## Mus musculus Yme1l1 ATP-dependent zinc metalloprotease YME1L1 (entries 1 to 164 of 328)

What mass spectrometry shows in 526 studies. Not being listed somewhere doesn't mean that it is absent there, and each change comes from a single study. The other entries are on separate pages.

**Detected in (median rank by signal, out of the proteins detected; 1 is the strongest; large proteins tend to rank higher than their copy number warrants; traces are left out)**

* colon epithelium (Mus musculus with Citrobacter rodentium) | no. 610 of 6300 (1 study)
* NSC-34 cells | no. 670 of 6300 (1 study)
* KP-1 cells | no. 560 of 3600 (1 study)
* CGR8 cells | no. 790 of 6000 (1 study)
* B16-F10 cells | no. 1000 of 7400 (1 study)
* hepatoma cells | no. 1100 of 8600 (1 study)
* KPK cells | no. 730 of 3700 (1 study)
* immortalized macrophages | no. 960 of 4900 (1 study)
* cancer-associated fibroblasts | no. 1100 of 5500 (1 study)
* diaphragm | no. 1100 of 6100 (1 study)
* intestinal epithelial cells | no. 1300 of 7300 (1 study)
* mini-oocytes | no. 1200 of 6000 (1 study)
* blastocyst | no. 1000 of 4300 (4 studies, 540 to 1700)
* cardiomyocytes | no. 1200 of 5800 (2 studies, 880 to 1500)
* MH22a cells | no. 1200 of 6300 (1 study)
* J774A.1 cells | no. 1200 of 5900 (1 study)
* B16 cells | no. 1200 of 5600 (1 study)
* embryo head | no. 1400 of 7400 (1 study)
* primary myoblasts | no. 1100 of 5000 (2 studies, 1100 to 1200)
* N9 microglia | no. 1300 of 6300 (1 study)
* Neuro-2a cells | no. 1200 of 5200 (4 studies, 800 to 1300)
* MEF cells | no. 1200 of 5100 (1 study)
* 3T3-L1 adipocytes | no. 770 of 2200 (1 study)
* Th2 cells | no. 1400 of 7200 (2 studies, 1200 to 1600)
* somites | no. 1500 of 7500 (1 study)
* anterior presomitic mesoderm | no. 1500 of 7500 (1 study)
* spinal cord neural stem cells | no. 1300 of 5400 (1 study)
* IMG microglial cells | no. 1500 of 7700 (2 studies, 1100 to 2000)
* ML-1 cells | no. 1500 of 7000 (1 study)
* C2C12 cells | no. 1400 of 6100 (2 studies, 1400 to 1500)
* cortical projection neurons | no. 700 of 1400 (1 study)
* kidney tubules | no. 1500 of 6100 (2 studies, 1400 to 1600)
* colon epithelial cells | no. 1300 of 4700 (5 studies, 910 to 1600)
* muscle satellite cells | no. 990 of 2700 (1 study)
* bone marrow | no. 1700 of 7600 (2 studies, 960 to 2400)
* femur | no. 1500 of 6200 (1 study)
* head | no. 1500 of 5800 (1 study)
* Th17 cells | no. 1300 of 4600 (2 studies, 850 to 1800)
* posterior presomitic mesoderm | no. 1700 of 7400 (1 study)
* small intestine epithelium | no. 1300 of 4200 (2 studies, 1200 to 1400)
* gastric epithelial cells | no. 1300 of 4400 (1 study)
* colon | no. 1700 of 7500 (5 studies, 1500 to 2700)
* blood progenitor cells | no. 1800 of 8300 (1 study)
* activated B cells | no. 1800 of 7800 (2 studies, 1500 to 2100)
* LLC cells | no. 1500 of 5500 (1 study)
* adipose tissue | no. 1700 of 6500 (1 study)
* activated splenocytes | no. 1500 of 5000 (1 study)
* fetal liver HSPCs | no. 1300 of 3800 (1 study)
* pancreatic islets | no. 1800 of 7200 (4 studies, 1500 to 2100)
* cytotoxic T cells | no. 1700 of 6600 (5 studies, 1200 to 2300)
* pluripotent stem cells | no. 1800 of 7000 (1 study)
* Y1 cells | no. 1200 of 3400 (1 study)
* spermatogonia | no. 1600 of 5900 (2 studies, 1400 to 1900)
* pancreatic epithelial cells | no. 1600 of 5400 (1 study)
* forearm bone | no. 1800 of 6400 (1 study)
* pelvis | no. 1700 of 6100 (1 study)
* lymph node T cells | no. 1800 of 7000 (1 study)
* BMA3.1A7 cells | no. 1600 of 5500 (1 study)
* LM3 cells | no. 1700 of 5800 (1 study)
* T cells | no. 1700 of 6100 (3 studies, 1600 to 3200)
* retinal progenitor cells | no. 1500 of 4700 (1 study)
* pre-B cells | no. 1200 of 3100 (1 study)
* tenocytes | no. 1800 of 6200 (1 study)
* fibroblasts | no. 1800 of 6400 (2 studies, 1700 to 1900)
* heart left ventricle | no. 1600 of 5000 (3 studies, 940 to 1700)
* bone marrow inflammatory monocytes | no. 1900 of 6700 (1 study)
* morula | no. 1500 of 4300 (2 studies, 1100 to 1900)
* cortical neurons (Mus musculus with West Nile virus) | no. 1600 of 4800 (1 study)
* embryonic stem cells | no. 1600 of 5000 (24 studies, middle half 1400 to 1800)
* CD8+ T cells | no. 1900 of 6500 (14 studies, middle half 1300 to 2100)
* bEnd.3 cells | no. 1700 of 5300 (2 studies, 1400 to 2000)
* hepatocytes | no. 1700 of 5300 (4 studies, 1200 to 2300)
* paw skin | no. 2000 of 6900 (2 studies, 680 to 3300)
* immortalized bone marrow-derived macrophages | no. 1800 of 5700 (2 studies, 1400 to 2200)
* 8-cell embryo | no. 1500 of 3900 (2 studies, 1400 to 1700)
* bone marrow-derived macrophages | no. 1900 of 6200 (8 studies, middle half 1600 to 2500)
* RAW264.7 cells | no. 1800 of 5100 (4 studies, 840 to 1900)
* MutuDC cells | no. 2000 of 6400 (1 study)
* intestinal organoids | no. 1700 of 4600 (3 studies, 1500 to 1800)
* T-cell blasts | no. 1600 of 4100 (1 study)
* Hoxb8 progenitor cells | no. 1700 of 4800 (1 study)
* kidney | no. 1900 of 5500 (22 studies, middle half 1400 to 2500)
* cardiac outflow tract | no. 2000 of 6200 (1 study)
* Pfa1 embryonic fibroblasts | no. 1300 of 2800 (1 study)
* lung adenocarcinoma cells | no. 1900 of 5500 (1 study)
* brown adipose tissue | no. 1800 of 4700 (8 studies, middle half 1600 to 2000)
* cortical astrocytes | no. 2100 of 6500 (1 study)
* round spermatids | no. 2000 of 6100 (2 studies, 1300 to 2800)
* preCFU-E bone marrow progenitors | no. 1700 of 4400 (1 study)
* tibialis anterior muscle | no. 1100 of 1900 (1 study)
* Ba/F3 cells | no. 1800 of 4900 (3 studies, 1400 to 2500)
* frontal cortex | no. 1900 of 5400 (2 studies, 1400 to 2400)
* blood myeloid cells | no. 2000 of 6000 (1 study)
* pericytes | no. 1800 of 5000 (1 study)
* full-grown oocytes | no. 1700 of 4200 (1 study)
* hippocampal neurons | no. 2300 of 7300 (2 studies, 2000 to 2600)
* NCU10K cells | no. 1600 of 3600 (1 study)
* primary hepatocytes | no. 1900 of 4900 (2 studies, 1600 to 2100)
* lung fibroblasts | no. 2200 of 7100 (1 study)
* RAW264.7 cells (Mus musculus with Streptococcus suis) | no. 1400 of 2800 (1 study)
* cortical neurons | no. 2000 of 5800 (6 studies, 1600 to 2300)
* hematopoietic progenitor cells | no. 2200 of 6600 (1 study)
* gastruloids | no. 1900 of 5000 (1 study)
* alveolar macrophages | no. 1700 of 4000 (1 study)
* left ventricle | no. 1900 of 4800 (5 studies, 1100 to 2600)
* BV-2 cells | no. 2200 of 6200 (3 studies, 2100 to 2500)
* Pfa1 cells | no. 1800 of 4100 (1 study)
* primary neurons | no. 2700 of 9200 (1 study)
* heart | no. 1900 of 4400 (24 studies, middle half 1700 to 2200)
* B cells | no. 2300 of 6800 (2 studies, 1900 to 2800)
* CLU177 cells | no. 1800 of 4100 (1 study)
* forebrain | no. 2500 of 7600 (1 study)
* neuroblastoma tumor | no. 2600 of 8200 (2 studies, 2000 to 3200)
* AML12 cells | no. 1800 of 4100 (3 studies, 1700 to 2300)
* C2C12 myotubes | no. 2100 of 5300 (2 studies, 1700 to 2500)
* spleen B cells | no. 2200 of 5900 (2 studies, 2100 to 2300)
* embryonic fibroblasts | no. 2100 of 5300 (24 studies, middle half 1500 to 2600)
* dorsal root ganglion | no. 2600 of 7900 (3 studies, 1300 to 2900)
* quadriceps muscle | no. 2000 of 4700 (2 studies, 1100 to 2900)
* liver | no. 2100 of 5200 (71 studies, middle half 1800 to 2500)
* reticulocytes | no. 1500 of 2700 (1 study)
* bone marrow pro/pre-B cells | no. 1900 of 4200 (1 study)
* γδT17 cells | no. 2400 of 6100 (1 study)
* Hepa 1-6 cells | no. 2700 of 7800 (1 study)
* jejunum | no. 2200 of 5400 (3 studies, 1800 to 3000)
* intestinal crypts | no. 1900 of 3800 (2 studies, 1100 to 2700)
* cerebral cortex | no. 2500 of 6600 (7 studies, 2100 to 3600)
* thymus | no. 2700 of 7800 (3 studies, 1900 to 2900)
* small cell lung cancer cells | no. 2300 of 5700 (1 study)
* dentate gyrus | no. 2100 of 4700 (1 study)
* NIH-3T3 cells | no. 2200 of 4900 (7 studies, 790 to 3500)
* osteoclasts | no. 1800 of 3400 (1 study)
* spleen | no. 2600 of 7000 (10 studies, middle half 2300 to 2900)
* macrophages | no. 2300 of 5500 (2 studies, 2200 to 2400)
* muscle | no. 1900 of 3500 (1 study)
* cerebellum | no. 2500 of 6300 (6 studies, 1900 to 4200)
* right ventricle | no. 2200 of 4900 (3 studies, 1800 to 2700)
* embryo | no. 2300 of 5400 (2 studies, 1400 to 3300)
* AML cells | no. 2400 of 5600 (1 study)
* E0771 cells | no. 2500 of 6000 (1 study)
* CD4+ T cells | no. 2700 of 7100 (6 studies, 1500 to 3900)
* gastrocnemius muscle | no. 2100 of 4300 (2 studies, 1800 to 2500)
* glomeruli | no. 3200 of 9700 (1 study)
* spermatocytes | no. 2800 of 7000 (1 study)
* liver sinusoidal endothelial cells | no. 2700 of 6500 (1 study)
* thalamus | no. 3100 of 8800 (1 study)
* soleus muscle | no. 2300 of 4900 (4 studies, 1900 to 2800)
* thoracic aorta | no. 3000 of 7900 (1 study)
* Hoxb8-derived macrophages | no. 2400 of 5100 (2 studies, 2200 to 2500)
* small intestine | no. 2800 of 6900 (1 study)
* brain endothelial cells | no. 2500 of 5500 (3 studies, 1600 to 2700)
* natural killer cells | no. 2300 of 4600 (2 studies, 1900 to 2600)
* reprogrammed hepatocytes | no. 2100 of 3800 (1 study)
* mixed forebrain culture | no. 1900 of 3300 (1 study)
* neural stem cells | no. 2100 of 4000 (3 studies, 2100 to 2400)
* striatum | no. 2900 of 7200 (4 studies, 1700 to 4100)
* lens | no. 1900 of 3200 (1 study)
* embryonic cerebral cortex | no. 2700 of 6200 (2 studies, 2100 to 3300)
* preosteoclasts | no. 2600 of 5600 (1 study)
* muscle stem cells | no. 2800 of 6900 (1 study)
* podocytes | no. 2600 of 5500 (2 studies, 2300 to 2800)
* preMegE bone marrow progenitors | no. 2200 of 4200 (1 study)
* pancreatic cancer cells | no. 2900 of 7100 (1 study)
* spinal cord macrophages | no. 3200 of 8400 (1 study)